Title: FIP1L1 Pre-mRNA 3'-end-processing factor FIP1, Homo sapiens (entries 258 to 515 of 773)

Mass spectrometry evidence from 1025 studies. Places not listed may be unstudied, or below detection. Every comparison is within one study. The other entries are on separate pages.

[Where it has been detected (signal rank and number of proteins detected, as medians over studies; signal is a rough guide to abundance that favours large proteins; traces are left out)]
H1688 cells; #1200 of 2200 (1 study)
A549 cells (Homo sapiens with Severe acute respiratory syndrome coronavirus 2); #1900 of 6000 (2 studies, 1800 to 2100)
HFFF2 cells (Homo sapiens with Human betaherpesvirus 5); #2100 of 6800 (1 study)
WPMY-1 cells; #1400 of 3100 (1 study)
IGROV1 cells; #1800 of 5200 (1 study)
pancreas; #2000 of 6200 (3 studies, 900 to 3600)
U2OS cells; #1900 of 5400 (17 studies, middle half 1500 to 2100)
NCI-H23 cells; #1900 of 5400 (2 studies, 1600 to 2100)
SK-OV-3 cells; #1600 of 3900 (5 studies, 330 to 3100)
Huh7 cells (Homo sapiens with Poliovirus); #1100 of 1800 (1 study)
tumor pericytes; #1900 of 5600 (1 study)
blood outgrowth endothelial cells; #2300 of 8300 (1 study)
SIG-M5 cells; #1900 of 5800 (1 study)
leukemic stem/progenitor cells; #2300 of 7800 (1 study)
fibroblasts; #2100 of 6800 (5 studies, 1600 to 2800)
granulosa cells; #1800 of 5200 (2 studies, 1700 to 2000)
iPSC-derived retinal pigment epithelium; #2200 of 7600 (1 study)
RS4;11 cells; #2000 of 5800 (1 study)
induced neurons; #2100 of 6700 (4 studies, 1000 to 3400)
MCF-7 cells; #1900 of 5200 (26 studies, middle half 1600 to 2300)
Ishikawa cells; #1900 of 5400 (2 studies, 1500 to 2300)
cardiac endothelial cells; #2400 of 8400 (1 study)
SaOS-2 cells; #2200 of 7000 (1 study)
triple-negative breast cancer cells; #1200 of 2300 (1 study)
AC16 cells; #2100 of 6500 (2 studies, 2000 to 2200)
iPSC-derived cardioids; #1800 of 4600 (1 study)
melanoma tumor; #1400 of 2700 (1 study)
MDA-MB-231 cells; #1800 of 4700 (33 studies, middle half 1300 to 2200)
HT-29 cells; #2200 of 7100 (6 studies, 1900 to 3900)
IMR-32 cells; #1500 of 3200 (1 study)
ARPE-19 cells; #2100 of 6600 (2 studies, 1800 to 2400)
mesenchymal stem cells; #2200 of 6900 (2 studies, 1900 to 2500)
iPSC-derived neurons; #2200 of 6900 (5 studies, 1200 to 4100)
colon organoids; #1800 of 4800 (2 studies, 1500 to 2200)
SET-2 cells; #2000 of 5900 (1 study)
placental villi (Homo sapiens with Zika virus); #1500 of 3200 (1 study)
HGEK-16 gingival keratinocytes (Homo sapiens with Aggregatibacter aphrophilus with Aggregatibacter actinomycetemcomitans); #1500 of 3300 (1 study)
ventricular zone; #1300 of 2600 (1 study)
coronary artery endothelial cells; #1800 of 4700 (3 studies, 1600 to 2000)
breast tumor; #1800 of 4600 (5 studies, 930 to 3100)
AC16 cells (Homo sapiens with Severe acute respiratory syndrome coronavirus 2); #1700 of 4400 (1 study)
SK-MEL-147 cells; #2400 of 8000 (1 study)
OCI-Ly1 cells; #2400 of 7900 (1 study)
JHOC-5 cells; #2200 of 6900 (2 studies, 2100 to 2300)
PNT1A cells; #1900 of 5300 (1 study)
BT12 cells; #1300 of 2400 (1 study)
MIA PaCa-2 cells; #2100 of 6100 (9 studies, middle half 2000 to 2400)
SK-N-BE(2) cells (Homo sapiens with Human alphaherpesvirus 3); #2000 of 5600 (1 study)
NBL-S cells; #1700 of 3900 (1 study)
HUVEC-CS cells; #2100 of 5900 (1 study)
epidermis of skin equivalent; #1600 of 3700 (1 study)
NCI-H929 cells; #2500 of 8500 (1 study)
LS1034 cells; #2400 of 7900 (1 study)
fibroblasts (Homo sapiens with Murine respirovirus); #2300 of 7300 (1 study)
PLB-985 cells; #2100 of 5900 (1 study)
SK-N-SH cells (Homo sapiens with Japanese encephalitis virus); #1500 of 3200 (1 study)
LNCaP cells; #2100 of 6000 (7 studies, 1100 to 3700)
intermediate monocytes; #1700 of 4100 (1 study)
JeKo-1 cells; #2000 of 5500 (1 study)
SK-N-BE(2)-C cells; #1900 of 4700 (1 study)
MDA-MB-468 cells; #2000 of 5600 (5 studies, 1500 to 2700)
pericytes; #2200 of 6500 (1 study)
tonsil; #1900 of 5000 (1 study)
HGEK-16 gingival keratinocytes; #1500 of 3100 (1 study)
A549 cells (Homo sapiens with Human adenovirus C serotype 5); #2100 of 5600 (1 study)
KG-1a cells; #2100 of 6000 (1 study)
SK-N-SH cells (Homo sapiens with West Nile virus); #1600 of 3200 (1 study)
pancreatic neuroendocrine neoplasm; #2300 of 7000 (1 study)
HSB-2 cells; #1600 of 3300 (1 study)
HEK293A cells; #1800 of 4400 (1 study)
MM6 cells; #2100 of 5900 (1 study)
OCI-AML5 cells; #2100 of 5900 (1 study)
Panc-1 cells; #2200 of 6600 (5 studies, 2000 to 3000)
MEL202 R625G-DEG cells; #2500 of 7900 (1 study)
MM.1S cells; #2100 of 5600 (8 studies, middle half 1700 to 2300)
epidermis; #1400 of 2400 (2 studies, 1000 to 1700)
endothelial colony forming cells; #2500 of 8300 (1 study)
OCI-AML2 cells; #2200 of 6100 (1 study)
iPSC-derived astrocytes (Homo sapiens with JC polyomavirus); #2400 of 7600 (1 study)
HGEK-16 gingival keratinocytes (Homo sapiens with Aggregatibacter aphrophilus); #1600 of 3300 (1 study)
OCI cells; #1400 of 2600 (1 study)
proximal tubular epithelial cells; #2200 of 6400 (1 study)
BLM cells; #2500 of 7700 (1 study)
brainstem organoids; #1500 of 3000 (1 study)
UPMM3 cells; #1600 of 3200 (1 study)
N/TERT-1 keratinocytes; #2300 of 6900 (1 study)
pancreatic islets; #2300 of 6900 (1 study)
SW1463 cells; #2600 of 8600 (1 study)
Caco-2 cells (Homo sapiens with Severe acute respiratory syndrome coronavirus 2); #2000 of 5100 (4 studies, 1500 to 3200)
iPSC-derived dopaminergic neurons; #2600 of 8800 (1 study)
SD-1 cells; #2100 of 5700 (1 study)
RD cells (Homo sapiens with Enterovirus A71); #1400 of 2600 (1 study)
THP-1 macrophages; #2000 of 4900 (7 studies, 1100 to 2400)
AML cells; #2200 of 5800 (4 studies, 940 to 3900)
NB4 cells; #2000 of 4900 (2 studies, 1900 to 2100)
CD8+ CAR-T cells; #2300 of 6400 (1 study)
OE33 cells; #2100 of 5500 (1 study)
MEG-01 cells; #2400 of 7300 (2 studies, 1700 to 3200)
C1R cells; #1400 of 2200 (1 study)
lentoid bodies; #2700 of 8700 (1 study)
epidermal keratinocytes; #1700 of 3400 (2 studies, 1300 to 2000)
HFFF-TERT fibroblasts (Homo sapiens with Human betaherpesvirus 5); #2400 of 7000 (2 studies, 2300 to 2500)
HGEK-16 gingival keratinocytes (Homo sapiens with Aggregatibacter actinomycetemcomitans); #1700 of 3300 (1 study)
oral squamous cell carcinoma; #1900 of 4600 (1 study)
Mono-Mac-6 cells; #2200 of 6000 (1 study)
cancer-associated fibroblasts; #2400 of 6700 (2 studies, 2200 to 2500)
THP-1 cells (Homo sapiens with Mycobacterium marinum); #1600 of 3100 (1 study)
urothelial cells; #2500 of 7500 (1 study)
umbilical vein endothelial cells; #2200 of 5900 (3 studies, 2000 to 2700)
cultured cancer cells; #2700 of 8300 (1 study)
placental villi; #1700 of 3200 (1 study)
GAMG cells; #2400 of 7000 (2 studies, 2200 to 2700)
nasal epithelium ALI culture; #1900 of 4300 (1 study)
glioblastoma cells; #2400 of 6800 (4 studies, 1200 to 3100)
T cells; #1900 of 4000 (5 studies, 1600 to 2500)
Caki-1 cells; #1700 of 3400 (1 study)
A549 cells (Homo sapiens with Simian adenovirus Y25 with Severe acute respiratory syndrome coronavirus 2); #2400 of 6400 (1 study)
urothelial cells (Homo sapiens with BK polyomavirus); #2600 of 7500 (1 study)
retinal pigment epithelium; #2500 of 7100 (1 study)
HaCaT cells; #2500 of 7100 (4 studies, 1400 to 3200)
glioblastoma primary cells; #1700 of 3200 (1 study)
gingival fibroblasts (Homo sapiens with Human alphaherpesvirus 1); #2100 of 5200 (1 study)
Caki-2 cells; #1700 of 3300 (1 study)
nasal epithelium ALI culture (Homo sapiens with Severe acute respiratory syndrome coronavirus 2); #2000 of 4300 (1 study)
OV231 cells; #2500 of 7200 (1 study)
aortic endothelial cells; #2300 of 6100 (2 studies, 2300 to 2400)
myotubes; #2100 of 4800 (1 study)
cortical plate; #1500 of 2600 (1 study)
CHME3 cells; #1800 of 3800 (1 study)
MRC-5 cells (Homo sapiens with Simian adenovirus Y25 with Severe acute respiratory syndrome coronavirus 2); #2300 of 5900 (1 study)
Ewing sarcoma xenograft tumors (Homo sapiens with Mus musculus); #2200 of 5600 (1 study)
H1792 cells; #1600 of 2900 (1 study)
prostate cancer organoids; #2500 of 7100 (1 study)
HFFF2 cells; #2500 of 6700 (1 study)
A549-ACE2 cells (Homo sapiens with Severe acute respiratory syndrome coronavirus 2); #2300 of 5700 (3 studies, 1400 to 3400)
VM-Cub-1 cells; #1500 of 2400 (1 study)
NCI-H1975 cells; #2200 of 5500 (2 studies, 1800 to 2600)
metastatic pancreatic ductal adenocarcinoma tumor; #2500 of 7000 (1 study)
bone marrow mesenchymal progenitor cells; #1800 of 3500 (1 study)
renal proximal tubular epithelial cells; #2600 of 7500 (1 study)
skin organoid epidermis; #2500 of 7100 (1 study)
breast; #2400 of 6600 (2 studies, 1500 to 3400)
Hs 578T cells; #2300 of 5600 (2 studies, 1500 to 3000)
SKM-1 cells; #2300 of 6000 (1 study)
AGS cells; #2200 of 5300 (3 studies, 2200 to 2300)
bone marrow leukemic blasts; #1400 of 2200 (1 study)
AML blasts; #2300 of 5800 (2 studies, 1400 to 3200)
monocyte-derived mature dendritic cells (Homo sapiens with Human alphaherpesvirus 2); #1900 of 3900 (1 study)
LUHMES cells; #2100 of 4700 (2 studies, 1800 to 2400)
A-498 cells; #2200 of 5300 (2 studies, 2000 to 2400)
SiHa cells (Homo sapiens with Human papillomavirus type 16); #1900 of 3900 (1 study)
iPSC-derived cardiac cells; #2500 of 6800 (1 study)
A549-ACE2 cells; #2300 of 5700 (3 studies, 1600 to 3300)
SNU-387 cells; #2400 of 6300 (2 studies, 2400 to 2500)
RCC4 cells; #2400 of 6300 (1 study)
NCI-H838 cells; #1700 of 3100 (1 study)
SEM cells; #2800 of 8100 (1 study)
SQ20B cells; #1700 of 3200 (1 study)
NT2-D1 cells; #2100 of 4800 (1 study)
DAOY cells; #2400 of 5900 (2 studies, 2200 to 2600)
pleura; #2300 of 5500 (1 study)
Kasumi-1 cells; #2000 of 4200 (3 studies, 2000 to 2600)
NCI-H1568 cells; #2600 of 7200 (1 study)
induced regulatory T cells; #1800 of 3500 (1 study)
astrocytes (Homo sapiens with Severe acute respiratory syndrome coronavirus 2); #2300 of 5600 (1 study)
ECRF24 cells; #1800 of 3300 (1 study)
A549 cells; #2500 of 6400 (23 studies, middle half 2200 to 2800)
lung tumor; #2300 of 5700 (4 studies, 1500 to 4200)
colorectal tumor; #2400 of 6100 (3 studies, 1700 to 3800)
A549 cells (Homo sapiens with Influenza A virus); #2600 of 7100 (4 studies, 1600 to 3800)
GP2d cells; #2500 of 6200 (1 study)
bronchial epithelial cells; #2100 of 4600 (2 studies, 440 to 3800)
T47D cells; #2300 of 5600 (5 studies, 1000 to 2800)
LS180 cells; #3300 of 11000 (1 study)
adipose-derived stem cells; #1700 of 3100 (1 study)
KM12L4a cells; #2300 of 5600 (1 study)
EOL-1 cells; #2400 of 5900 (1 study)
renal proximal tubular epithelial cells (Homo sapiens with BK polyomavirus); #2700 of 7500 (1 study)
PC-3 and PC-3M cells; #1600 of 2600 (1 study)
Expi293F cells; #1800 of 3400 (1 study)
H4 cells; #2300 of 5100 (1 study)
mature monocyte-derived dendritic cells (Homo sapiens with human herpesvirus 2); #2000 of 3800 (1 study)
frontal lobe; #1700 of 3000 (1 study)
HD-MB03 cells; #2100 of 4300 (2 studies, 2000 to 2200)
C-28/I2 cells; #2000 of 3800 (1 study)
ML-2 cells; #2400 of 5800 (1 study)
NB1 cells; #2900 of 8300 (2 studies, 2100 to 3800)
ACHN cells; #1900 of 3400 (1 study)
SKOV3-IP1 cells; #2500 of 6300 (1 study)
induced hepatocytes; #2400 of 5900 (1 study)
OCI-AML3 cells; #2300 of 5100 (2 studies)
Caco-2 cells; #2300 of 5200 (5 studies, 1500 to 4700)
JJN-3 cells; #2900 of 8400 (1 study)
LS174T cells; #2200 of 4700 (2 studies, 2100 to 2300)
BT-549 cells; #2700 of 7000 (3 studies, 1100 to 3100)
neuroepithelial stem cells; #1800 of 3200 (1 study)
ES-2 cells; #2200 of 4800 (1 study)
enteroids; #2600 of 6300 (1 study)
activated CD4+ T cells; #1900 of 3400 (1 study)
DLD-1 cells; #2100 of 4200 (8 studies, middle half 1800 to 2200)
astrocytes (Homo sapiens with Human immunodeficiency virus 1 with Severe acute respiratory syndrome coronavirus 2); #2400 of 5600 (1 study)
hESC-derived organoids; #2700 of 7200 (1 study)
umbilical cord blood; #1500 of 2200 (1 study)
esophagus; #2500 of 5800 (3 studies, 1800 to 3400)
OMM2.5 cells; #1900 of 3400 (1 study)
ovarian clear cell carcinoma cells; #2600 of 6100 (1 study)
adrenal gland; #2700 of 6900 (2 studies, 2200 to 3200)
bile duct; #2200 of 4600 (1 study)
mammary epithelial and breast cancer cell lines; #2100 of 4300 (1 study)
NCI-H1650 cells; #1900 of 3300 (1 study)
mature monocyte-derived dendritic cells (Homo sapiens with human herpesvirus 1); #2000 of 3800 (1 study)
HepAD38 cells; #2200 of 4400 (1 study)
BT-20 cells; #2600 of 6000 (2 studies, 2300 to 2900)
OKF6/TERT1 cells; #2100 of 4100 (1 study)
B cells; #2300 of 4900 (2 studies, 1800 to 2800)
HL-60 cells; #2500 of 5500 (4 studies, 1400 to 3100)
BT40 cells; #2300 of 4600 (1 study)
RMG-1 cells; #1700 of 2500 (1 study)
jejunal enteroids; #2700 of 6700 (1 study)
THP-1 cells (Homo sapiens with Semliki Forest virus); #2400 of 4900 (1 study)
HEL cells; #2500 of 5500 (1 study)
ACH-3P cells; #1700 of 2600 (1 study)
patient-derived tumoroids; #2700 of 6600 (1 study)
KG-1 cells; #2600 of 6000 (1 study)
monocyte-derived mature dendritic cells (Homo sapiens with Human alphaherpesvirus 1); #2100 of 3900 (1 study)
cortical organoids; #2300 of 4900 (4 studies, 2000 to 2900)
midbrain organoids; #2200 of 4400 (2 studies, 1500 to 2900)
HBEC3-KT cells; #2300 of 4600 (1 study)
high-grade glioma; #1600 of 2300 (1 study)
colorectal adenoma; #2400 of 5200 (2 studies, 2300 to 2600)
NCI-H2030 cells; #2500 of 5600 (2 studies, 2300 to 2800)
2102Ep cells; #1900 of 3200 (1 study)
ChiPS4 cells; #2100 of 3900 (1 study)
dermal microvascular endothelial cells; #2800 of 6700 (2 studies, 1800 to 3700)
OVSAHO cells; #2400 of 5000 (1 study)
brain microvascular endothelial cells; #2400 of 4900 (5 studies, 2200 to 2600)
MRC-5 cells; #2300 of 4700 (2 studies, 2300 to 2400)
UM-UC-3 cells; #2400 of 5200 (1 study)
NIH:OVCAR-3 cells; #2400 of 4900 (1 study)
SW48 cells; #2000 of 3400 (1 study)
germinal vesicle oocytes; #2600 of 6000 (1 study)
colorectal cancer organoids; #2700 of 6300 (2 studies, 2100 to 3300)
monocyte-derived macrophages; #2600 of 5700 (4 studies, 1700 to 3600)
brown adipocytes; #1900 of 3100 (1 study)
astrocytes; #2600 of 5600 (1 study)
HFF-1 cells (Homo sapiens with Human betaherpesvirus 5); #2500 of 5100 (1 study)
lung adenocarcinoma cells; #2900 of 7100 (2 studies, 2200 to 3600)
CD8+ T cell clones; #1900 of 2800 (1 study)
iPSC-derived cortical neurons; #2600 of 5500 (2 studies, 2100 to 3000)
neuroblastoma cells; #2200 of 3800 (1 study)
Panc 10.05 cells; #2600 of 5500 (1 study)
RPTEC/TERT1 cells; #2200 of 4000 (1 study)
liver; #2800 of 6200 (4 studies, 1900 to 3800)
lung; #2600 of 5300 (4 studies, 1600 to 3800)
patient-derived glioblastoma cells; #2300 of 4100 (1 study)
luminal progenitor cells; #2700 of 5800 (1 study)
pancreatic tumor; #3200 of 8200 (2 studies, 3100 to 3400)
monocyte-derived mature dendritic cells; #2200 of 3900 (1 study)